## Sus scrofa GPAA1 – Glycosylphosphatidylinositol anchor attachment 1

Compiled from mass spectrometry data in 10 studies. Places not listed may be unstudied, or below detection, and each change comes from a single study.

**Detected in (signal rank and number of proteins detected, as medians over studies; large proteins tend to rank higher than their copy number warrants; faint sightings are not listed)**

- granulosa cells; rank 1600 of 3700 (2 studies, 1300 to 1800)
- cecum; rank 1700 of 3500 (1 study)
- pancreatic ductal organoids; rank 3000 of 8300 (1 study)
- anterior pituitary cells; rank 2900 of 6400 (1 study)
- liver; rank 3100 of 5600 (1 study)
- lung; rank 3400 of 6100 (1 study)
- longissimus dorsi muscle; rank 3500 of 5100 (1 study)
- pancreas; rank 4100 of 6500 (2 studies, 3900 to 4400)